## exbD Biopolymer transport protein ExbD in Pseudomonas putida

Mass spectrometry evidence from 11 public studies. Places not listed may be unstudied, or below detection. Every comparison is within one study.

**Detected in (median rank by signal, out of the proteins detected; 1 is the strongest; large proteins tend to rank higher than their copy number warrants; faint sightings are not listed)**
cultured cells  no. 1200 of 2000 (8 studies, middle half 930 to 1800)

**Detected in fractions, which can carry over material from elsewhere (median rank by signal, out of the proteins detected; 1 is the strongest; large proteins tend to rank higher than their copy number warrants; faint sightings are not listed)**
cultured cells, membranes  no. 580 of 2400 (1 study)

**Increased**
p-coumarate added to D-alanine and L-malate vs D-alanine and L-malate alone — engineered Pseudomonas putida KT2440 strain grown in M9 minimal medium — quantified only in pCA + ala + mal (n=3)
50 uM PQQ vs DMSO, start-phase culture — Pseudomonas putida KT2440 cells — 1.6x (n=4)
acetate vs glucose as sole carbon source — rhamnolipid-producing Pseudomonas putida JAG1 (KT2440 derivative) cells grown in M9 mineral medium — 2.3x (n=5)
acetate-evolved clone vs parental strain, both grown in 100 mM acetate — genome-reduced Pseudomonas putida KT2440 SEM1.4 cells grown on acetate minimal medium — 1.8x (n=4)
gacA E197K and fabB L77P double mutant vs parental strain, both grown in 100 mM acetate — genome-reduced Pseudomonas putida KT2440 SEM1.4 cells grown on acetate minimal medium — 3.2x (n=4)

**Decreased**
isoprenol vs no isoprenol — Pseudomonas putida KT2440 strain HGL0640 cultured in M9 glucose medium — 10x (n=3)
CRISPRi PP_0368+PP_0751+PP_0812 vs control strain — Pseudomonas putida KT2440 CRISPRi strains engineered for isoprenol production — 7.1x (n=3)
CRISPRi PP_0751+PP_0814+PP_4189 vs control strain — Pseudomonas putida KT2440 CRISPRi strains engineered for isoprenol production — 5.1x (n=3)